**Rattus norvegicus Leng9 – Leukocyte receptor cluster member 9**

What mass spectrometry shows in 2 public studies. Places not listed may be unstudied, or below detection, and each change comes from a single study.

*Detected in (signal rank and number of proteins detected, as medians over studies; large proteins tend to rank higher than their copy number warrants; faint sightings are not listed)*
INS-1E cells; no. 4200 of 10000 (1 study)
NR8383 cells; no. 4000 of 6000 (1 study)

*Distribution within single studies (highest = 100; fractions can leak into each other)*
fractions of INS-1E cells: cytoplasm 100, whole 44, nucleus 15, membranes 13

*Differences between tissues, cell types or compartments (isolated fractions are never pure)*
cytoplasm vs total lysate [Rattus norvegicus INS-1E cells]: 1.6× higher (n=3)
membrane fraction vs total lysate [Rattus norvegicus INS-1E cells]: 4.1× lower (n=3)
nucleus vs total lysate [Rattus norvegicus INS-1E cells]: 3.1× lower (n=3)